== Homo sapiens PCNT Pericentrin [O95613] (entries 1 to 227 of 454) ==

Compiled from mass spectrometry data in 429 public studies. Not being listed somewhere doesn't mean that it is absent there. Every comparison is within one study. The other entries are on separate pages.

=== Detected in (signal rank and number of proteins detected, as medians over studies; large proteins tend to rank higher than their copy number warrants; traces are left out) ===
- JJN-3 cells: #270 of 8400 (1 study)
- OCI-Ly1 cells: #450 of 7900 (1 study)
- NCI-H929 cells: #480 of 8500 (1 study)
- RC-K8 cells: #490 of 7800 (1 study)
- KBM-7 cells: #660 of 7500 (1 study)
- LM2 cells: #670 of 7400 (1 study)
- ARPE-19 cells: #840 of 8300 (1 study)
- D283 Med cells: #970 of 9600 (1 study)
- cervical squamous cell carcinoma cells: #830 of 6300 (1 study)
- EGI-1 cells: #900 of 5800 (1 study)
- BT-20 cells: #1100 of 8100 (1 study)
- NALM-6 cells: #1200 of 8100 (1 study)
- 1321N1 cells: #1300 of 11000 (1 study)
- 1BR3-hTERT cells: #1200 of 7400 (1 study)
- tonsil: #1000 of 5000 (1 study)
- HEL92.1.7 cells: #1100 of 5800 (1 study)
- HFFF-TERT fibroblasts (Homo sapiens with Human betaherpesvirus 5): #1200 of 7000 (2 studies, 1100 to 1400)
- heart left ventricle: #1100 of 5500 (3 studies, 750 to 3400)
- SET-2 cells: #1200 of 5900 (1 study)
- cultured breast cell line: #1300 of 6900 (1 study)
- MEL202 R625G-DEG cells: #1400 of 7900 (1 study)
- SK-MEL-28 cells: #1700 of 11000 (1 study)
- THP-1 macrophages (Homo sapiens with Vaccinia virus): #1400 of 7200 (1 study)
- soleus muscle: #1300 of 5800 (1 study)
- COR-L24 cells: #1600 of 8500 (1 study)
- testis: #1300 of 5700 (1 study)
- lung tumor: #1400 of 6800 (2 studies, 100 to 2700)
- bone marrow plasma cells: #1400 of 5900 (1 study)
- glioma stem cells: #1700 of 8500 (2 studies, 1600 to 1800)
- fibroblasts (Homo sapiens with Murine respirovirus): #1600 of 7300 (1 study)
- T cells: #1400 of 4900 (2 studies, 1100 to 1600)
- mesenchymal stem cells: #1700 of 6900 (2 studies, 1200 to 2200)
- UT-7 cells: #1600 of 5900 (1 study)
- articular chondrocytes: #1800 of 7200 (1 study)
- cancer cell lines: #1800 of 7300 (1 study)
- HFFF-TERT fibroblasts: #1800 of 6900 (2 studies, 1200 to 2500)
- CD34+ hematopoietic stem/progenitor cells: #1800 of 7000 (1 study)
- MCF7 and T47D cells: #1900 of 7400 (1 study)
- kidney tubular epithelial cells: #2100 of 9200 (1 study)
- synovial membrane: #1900 of 7000 (1 study)
- transplanted colon organoids: #1900 of 6700 (1 study)
- kidney organoids: #1500 of 4200 (1 study)
- HFFF-TERT fibroblasts (Homo sapiens with Vaccinia virus): #2000 of 6900 (2 studies, 1300 to 2700)
- EA.hy926 cells: #2200 of 7900 (2 studies, 1300 to 3100)
- MIA PaCa-2 cells: #2000 of 6500 (6 studies, 1300 to 5100)
- iPSC-derived neural cells: #2300 of 8300 (1 study)
- LS180 cells: #2600 of 11000 (1 study)
- AMO-1 cells: #1800 of 5300 (1 study)
- Caco-2 cells: #1800 of 4800 (2 studies, 1600 to 1900)
- skeletal muscle fibers: #1300 of 2400 (3 studies, 1100 to 1700)
- MDA-MB-231 cells: #2100 of 6500 (12 studies, middle half 1800 to 2800)
- renal proximal tubular epithelial cells (Homo sapiens with BK polyomavirus): #2300 of 7500 (1 study)
- iPSC-derived microglia: #1700 of 4300 (2 studies, 630 to 2800)
- NB1 cells: #2400 of 8300 (2 studies, 480 to 4300)
- iPSC-derived astrocytes: #2200 of 6900 (2 studies, 300 to 4100)
- renal proximal tubular epithelial cells: #2300 of 7500 (1 study)
- THP-1 macrophages: #2100 of 6300 (2 studies, 1200 to 3000)
- SNU-423 cells: #2200 of 6600 (1 study)
- SNU-C5 cells (Homo sapiens with Escherichia coli): #2600 of 9100 (1 study)
- peripheral blood mononuclear cells: #2100 of 5900 (3 studies, 1300 to 3000)
- Flp-In T-REx 293 cells: #2500 of 8300 (1 study)
- MD55A3 cells: #2400 of 7700 (1 study)
- medulloblastoma: #2400 of 7700 (2 studies, 1100 to 3700)
- fibroblasts (Homo sapiens with Human betaherpesvirus 5): #2300 of 6900 (1 study)
- alveolar type 2 epithelial cells: #1400 of 2600 (1 study)
- KYSE-270 cells: #2500 of 8300 (1 study)
- fibroblasts (Homo sapiens with human cytomegalovirus): #2300 of 6600 (1 study)
- HFFF2 cells (Homo sapiens with Human betaherpesvirus 5): #2300 of 6800 (1 study)
- HaCaT cells (Homo sapiens with Human alphaherpesvirus 1): #2100 of 5800 (1 study)
- mesangial cells: #2300 of 6800 (1 study)
- SNU-C5 cells: #2500 of 8000 (1 study)
- OCI-AML2 cells: #2200 of 6100 (1 study)
- valve interstitial cells: #2500 of 7600 (1 study)
- TT cells: #2600 of 8100 (1 study)
- Kasumi-1 cells: #2000 of 5000 (2 studies, 1300 to 2700)
- colon organoids: #2500 of 7500 (1 study)
- Flp-In 293 cells: #2500 of 7700 (1 study)
- TEX cells: #2400 of 6800 (1 study)
- urothelial cells (Homo sapiens with BK polyomavirus): #2500 of 7500 (1 study)
- metastatic pancreatic ductal adenocarcinoma tumor: #2400 of 7000 (1 study)
- 22Rv1 cells: #2300 of 6100 (2 studies, 1600 to 3000)
- MDA-MB-231-LM2 cells: #2200 of 5600 (1 study)
- colon goblet cells: #2400 of 6800 (1 study)
- MDA-MB-468 cells: #2400 of 6700 (3 studies, 1800 to 4100)
- urothelial cells: #2600 of 7500 (1 study)
- MM.1S cells: #2300 of 6100 (6 studies, 370 to 3600)
- hCMEC/D3 cells: #2200 of 5500 (2 studies, 380 to 4100)
- hTERT RPE-1 cells: #2700 of 7800 (2 studies, 1500 to 3800)
- Panc-1 cells: #2600 of 7500 (4 studies, 1100 to 5400)
- OCI-AML3 cells: #2300 of 6000 (1 study)
- T-ALL cells: #2600 of 7500 (1 study)
- Hep3B2.1-7 cells: #2500 of 6600 (1 study)
- pancreatic stellate cells: #1600 of 2600 (2 studies, 720 to 2400)
- NCI-H2030 cells: #2400 of 6200 (1 study)
- BT-549 cells: #2600 of 7000 (3 studies, 2100 to 2800)
- A549 cells (Homo sapiens with Influenza A virus): #2900 of 8600 (1 study)
- skin-derived mast cells: #2000 of 4100 (1 study)
- 293T cells: #2700 of 7600 (1 study)
- 293T cells (Homo sapiens with Severe acute respiratory syndrome coronavirus 2): #2700 of 7600 (1 study)
- colon submucosa/wall: #1700 of 3000 (1 study)
- HT-1080 cells: #2900 of 8500 (2 studies, 2400 to 3500)
- K029A cells: #2600 of 6600 (1 study)
- HFFF-TERT fibroblasts (Homo sapiens with human cytomegalovirus): #2500 of 5800 (1 study)
- MCF10A cells: #2500 of 5600 (3 studies, 1600 to 5500)
- OVCAR-8 cells: #2700 of 6600 (1 study)
- AML cells: #2500 of 6000 (3 studies, 500 to 4500)
- HEK293 Flp-In cells: #3000 of 8400 (1 study)
- kidney: #1900 of 3200 (1 study)
- fibroblasts: #2800 of 7300 (3 studies, 1600 to 4500)
- MOLT-4 cells: #2500 of 5600 (2 studies, 1600 to 3400)
- prefrontal cortex: #3100 of 8500 (1 study)
- HEK293T cells: #2800 of 7100 (21 studies, middle half 1900 to 3800)
- PC-3 cells: #2900 of 7500 (3 studies, 2200 to 5300)
- skeletal muscle: #2300 of 4600 (2 studies, 1800 to 2800)
- pericytes (Homo sapiens with Severe acute respiratory syndrome coronavirus 2): #2700 of 6500 (1 study)
- HaCaT cells: #3100 of 8400 (3 studies, 2200 to 5800)
- Hs 578T cells: #2600 of 5600 (2 studies, 2300 to 2900)
- HEK293 cells: #2900 of 7100 (27 studies, middle half 1700 to 3700)
- Huh7 xenograft tumor (Homo sapiens with Mus musculus): #2300 of 4400 (1 study)
- MCF7 cells: #2900 of 6700 (10 studies, middle half 2300 to 3400)
- iPSC-derived cardiac cells: #2900 of 6800 (1 study)
- pericytes (Homo sapiens with Human immunodeficiency virus 1 with Severe acute respiratory syndrome coronavirus 2): #2800 of 6500 (1 study)
- TIG-3 cells: #2900 of 6700 (1 study)
- SW480 cells: #3200 of 8500 (3 studies, 430 to 4600)
- T47D cells: #2600 of 5600 (3 studies, 2200 to 2800)
- DKFZ-BT40 cells: #2700 of 5600 (1 study)
- cultured adipocytes: #2700 of 6000 (1 study)
- HFFF2 cells: #2900 of 6700 (1 study)
- SW620 cells: #3200 of 7900 (1 study)
- naive pluripotent stem cells: #2400 of 4300 (1 study)
- T-REx-293 cells: #3100 of 7100 (2 studies, 2200 to 3900)
- embryonic stem cells: #3500 of 9300 (2 studies, 2700 to 4300)
- RCC4 cells: #2900 of 6300 (1 study)
- SU.86.86 cells: #3300 of 7900 (1 study)
- pericytes: #3000 of 6500 (1 study)
- AsPC-1 cells: #3000 of 6700 (1 study)
- brain: #2500 of 4700 (3 studies, 2100 to 3400)
- pancreas: #2900 of 6200 (1 study)
- GAMG cells: #3100 of 7000 (2 studies, 2300 to 4000)
- dermal microvascular endothelial cells: #3100 of 6700 (2 studies)
- pancreatic neuroendocrine neoplasm: #3200 of 7000 (1 study)
- PLB-985 cells: #2900 of 5900 (1 study)
- DKFZ-BT66 cells: #2900 of 5700 (1 study)
- SKM-1 cells: #3000 of 6000 (1 study)
- RS4;11 cells: #3000 of 5800 (1 study)
- Mono-Mac-6 cells: #3000 of 6000 (1 study)
- memory T cells: #2900 of 5500 (1 study)
- EOL-1 cells: #3000 of 5900 (1 study)
- Huh7 cells: #3400 of 7600 (3 studies, 2300 to 4100)
- Huh7 cells (Homo sapiens with Severe acute respiratory syndrome coronavirus 2): #3500 of 7600 (1 study)
- Jurkat cells: #3500 of 7500 (8 studies, middle half 2700 to 4100)
- MOLM-13 cells: #3500 of 7600 (2 studies, 2700 to 4400)
- VCaP cells: #3400 of 7100 (1 study)
- BeWo b30 cells: #2400 of 3400 (1 study)
- HCCLM3 cells: #3100 of 5800 (1 study)
- medulloblastoma tumor: #3700 of 8300 (1 study)
- MM6 cells: #3100 of 5900 (1 study)
- N/TERT-1 keratinocytes: #3400 of 6900 (1 study)
- HCT116 cells: #3600 of 7800 (5 studies, 2800 to 4700)
- SIG-M5 cells: #3100 of 5800 (1 study)
- K562 cells: #3500 of 7000 (16 studies, middle half 2700 to 4100)
- esophagus: #3200 of 6000 (1 study)
- DLD-1 cells: #3700 of 7800 (4 studies, 1400 to 4800)
- OCI-AML5 cells: #3200 of 5900 (1 study)
- ovarian tumor: #3600 of 7700 (2 studies, 3600 to 3700)
- colorectal tumor: #3700 of 8000 (2 studies, 960 to 6500)
- THP-1 cells: #3200 of 5900 (5 studies, 2600 to 4100)
- SK-BR-3 cells: #3100 of 5700 (2 studies, 2700 to 3600)
- Ewing sarcoma cells: #3600 of 7300 (1 study)
- aortic endothelial cells: #3300 of 6100 (2 studies, 2500 to 4100)
- DAOY cells: #3500 of 7000 (1 study)
- HCT-15 cells: #3200 of 5900 (2 studies, 2900 to 3600)
- giant cell tumor of bone cells: #3500 of 7000 (1 study)
- ME-1 cells: #3200 of 5800 (1 study)
- liver: #3100 of 5100 (3 studies, 950 to 3400)
- SUM159PT cells: #3400 of 6400 (3 studies, 2600 to 3700)
- tumor: #3400 of 6200 (1 study)
- SEM cells: #3900 of 8100 (1 study)
- SaOS-2 cells: #3600 of 7000 (1 study)
- U-937 cells: #3400 of 6400 (3 studies, 2500 to 4200)
- lung: #4000 of 8800 (3 studies, 1200 to 5100)
- SH-SY5Y cells: #4100 of 8700 (7 studies, 700 to 5300)
- BT-474 cells: #3300 of 5600 (3 studies, 3100 to 5300)
- iPSC-derived astrocytes (Homo sapiens with JC polyomavirus): #3800 of 7600 (1 study)
- lung endothelial cells: #4000 of 8500 (1 study)
- kidney endothelial cells: #4000 of 8500 (1 study)
- cardiac endothelial cells: #4000 of 8400 (1 study)
- pancreatic cancer cells: #3500 of 6300 (3 studies, 2200 to 3600)
- NCI-H660 cells: #4300 of 9500 (1 study)
- osteosarcoma cells: #3700 of 7100 (1 study)
- PSN1 cells: #4200 of 8900 (1 study)
- proximal tubular epithelial cells: #3500 of 6400 (1 study)
- hepatocytes: #3200 of 5200 (1 study)
- Ewing sarcoma xenograft tumors (Homo sapiens with Mus musculus): #3300 of 5600 (1 study)
- naive T cells: #3300 of 5400 (1 study)
- retinal pigment epithelium: #3800 of 7100 (1 study)
- prostate cancer organoids: #3800 of 7100 (1 study)
- LGG275 astrocytoma cells: #3300 of 5300 (1 study)
- CD4+ T cells: #4000 of 7700 (2 studies, 3200 to 4800)
- brain endothelial cells: #4200 of 8500 (1 study)
- liver endothelial cells: #4200 of 8400 (1 study)
- dentate gyrus: #3200 of 4900 (1 study)
- CD4+CCR6+ T cells: #3300 of 5000 (1 study)
- HMC3 cells: #4200 of 8100 (2 studies, 4100 to 4200)
- pleura: #3400 of 5500 (1 study)
- osteoblasts: #3900 of 7100 (1 study)
- U-87 MG cells: #4100 of 7900 (2 studies, 3600 to 4600)
- HT-29 cells: #4200 of 8300 (2 studies, 2700 to 5800)
- KM12 cells: #3800 of 6700 (1 study)
- ML-2 cells: #3600 of 5800 (1 study)
- bone marrow mesenchymal stem cells: #3900 of 7100 (1 study)
- foreskin fibroblasts: #4000 of 7200 (1 study)
- A549 cells: #4200 of 7700 (8 studies, middle half 3800 to 4900)
- peripheral blood AML blasts: #3500 of 5500 (1 study)
- luminal progenitor cells: #3600 of 5800 (1 study)
- blood outgrowth endothelial cells: #4400 of 8300 (1 study)
- MAST109 cells: #4500 of 8700 (1 study)
- Burkitt lymphoma tumor: #3300 of 4900 (1 study)
- peripheral blood leukemia cells: #3600 of 5600 (2 studies, 3300 to 3900)
- KG-1a cells: #3700 of 6000 (1 study)
- HAP1 cells: #4100 of 7200 (5 studies, 1200 to 5100)
- Ramos cells: #4000 of 6700 (2 studies, 3500 to 4400)
- NT2-D1 cells: #3400 of 4800 (1 study)
- HL-60 cells: #3700 of 5700 (3 studies, 1700 to 3800)
- white matter: #4000 of 6900 (1 study)
- HUVEC: #4500 of 8500 (3 studies, 4100 to 5500)
- Mast97 cells: #4600 of 8700 (1 study)